**Gastrocnemius muscle metabolites in adult male C57BL/6J mice with LPS-induced acute lung injury versus sham**

Acute lung injury was induced in 6-month-old male mice by intratracheal instillation of Escherichia coli lipopolysaccharide, a bacterial endotoxin that triggers strong lung inflammation; controls received intratracheal water. Lung injury of this kind causes wasting and weakness of distant skeletal muscles. Gastrocnemius metabolites were measured by gas chromatography-mass spectrometry after trimethylsilyl derivatization.

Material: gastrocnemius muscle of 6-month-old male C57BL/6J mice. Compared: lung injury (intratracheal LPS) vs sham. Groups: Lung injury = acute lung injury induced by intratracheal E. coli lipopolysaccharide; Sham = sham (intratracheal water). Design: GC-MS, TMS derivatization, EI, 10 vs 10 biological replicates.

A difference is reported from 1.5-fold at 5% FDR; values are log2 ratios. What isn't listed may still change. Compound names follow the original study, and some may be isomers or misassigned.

Of 80 compounds tested, 2 were higher and none lower in “Lung injury” than in “Sham”.

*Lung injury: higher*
Compound	Log2 ratio	Replicates agreeing
Hydroxyproline	+1.0	9/10
beta-Alanine	+0.8	9/10

Hydroxyproline comes almost entirely from collagen, so a rise in muscle can point to extracellular matrix turnover or breakdown. Beta-alanine is the rate-limiting precursor of the muscle dipeptide carnosine.